# Zea mays ZEAMMB73_Zm00001d038163, Pyruvate orthophosphate dikinase1

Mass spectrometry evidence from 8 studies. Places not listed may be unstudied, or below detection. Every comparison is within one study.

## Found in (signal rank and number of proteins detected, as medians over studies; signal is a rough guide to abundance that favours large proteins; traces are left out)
- leaf — rank 50 of 1500 (3 studies, 4 to 630)
- leaf (Zea mays with Bipolaris maydis) — rank 110 of 680 (1 study)
- root — rank 250 of 1200 (3 studies, 240 to 520)
- embryo — rank 560 of 1700 (1 study)
- callus — rank 520 of 1400 (1 study)

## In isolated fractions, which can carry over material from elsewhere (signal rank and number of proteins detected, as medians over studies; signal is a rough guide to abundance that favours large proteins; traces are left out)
- leaf, depleted of abundant proteins — rank 5 of 2100 (1 study)

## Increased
- mature zygotic embryos of maize Tuxpeño VS-535 vs immature zygotic embryos of maize Tuxpeño VS-535 | mature embryo vs immature embryo | 3-fold (n=3)
- leaves of drought-tolerant popcorn inbred line L71 (Zea mays var. everta) | water stress vs well-watered | 2.2-fold (n=3)

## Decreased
- callus induced in culture from mature zygotic embryos of maize Tuxpeño VS-535 vs mature zygotic embryos of maize Tuxpeño VS-535 | callus induced from mature embryo (one month) vs mature embryo | 4.4-fold (n=3)
- RuBisCO-depleted leaf extracts of maize inbred B73 | drought (10 days) vs well-watered, in inbred B73 | 4.3-fold (n=3)
- leaves of popcorn maize seedlings of the osmotic-tolerant inbred line 1824-2 | PEG osmotic stress vs control in tolerant line | 11-fold (n=3)
- leaves of popcorn maize seedlings of the osmotic-sensitive inbred line 1877-3 | PEG osmotic stress vs control in sensitive line | 8.6-fold (n=3)